# Probable proline dehydrogenase, mitochondrial (SPCC70.03c) in Schizosaccharomyces pombe

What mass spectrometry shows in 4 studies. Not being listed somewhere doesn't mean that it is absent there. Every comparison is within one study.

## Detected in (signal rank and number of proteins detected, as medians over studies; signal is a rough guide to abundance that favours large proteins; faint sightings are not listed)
• cultured cells	#440 of 2400 (3 studies, 430 to 480)

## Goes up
• phosphate-free medium for 4 h vs before starvation — Schizosaccharomyces pombe whole-cell lysates — 1.3×
• phosphate-free medium for 8 h vs before starvation — Schizosaccharomyces pombe whole-cell lysates — 1.5×
• phosphate-free medium for 12 h vs before starvation — Schizosaccharomyces pombe whole-cell lysates — 1.6×
• phosphate-free medium for 24 h vs before starvation — Schizosaccharomyces pombe whole-cell lysates — 2×